== PE 16:1_18:3 ==

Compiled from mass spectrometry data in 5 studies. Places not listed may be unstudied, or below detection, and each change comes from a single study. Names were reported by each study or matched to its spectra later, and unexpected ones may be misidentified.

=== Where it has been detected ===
- skeletal muscle (Danio rerio) [1 study]
- head (Drosophila melanogaster) [1 study]
- whole body (Haemonchus contortus) [1 study]
- MIA PaCa-2 cells (Homo sapiens) [1 study]
- liver (Mus musculus) [1 study]